# Large ribosomal subunit protein bL28m (CTHT_0000620), Chaetomium thermophilum [G0RYU6]

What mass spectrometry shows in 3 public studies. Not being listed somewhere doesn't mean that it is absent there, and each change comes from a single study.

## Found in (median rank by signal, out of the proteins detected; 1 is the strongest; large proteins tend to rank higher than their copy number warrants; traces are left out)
- cultured cells — #1600 of 5000 (1 study)
- mycelium — #1400 of 3700 (1 study)

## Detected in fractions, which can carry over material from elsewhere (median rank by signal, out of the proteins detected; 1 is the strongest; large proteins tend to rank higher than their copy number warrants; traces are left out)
- cultured cells, high-molecular-weight SEC fractions — #850 of 3000 (1 study)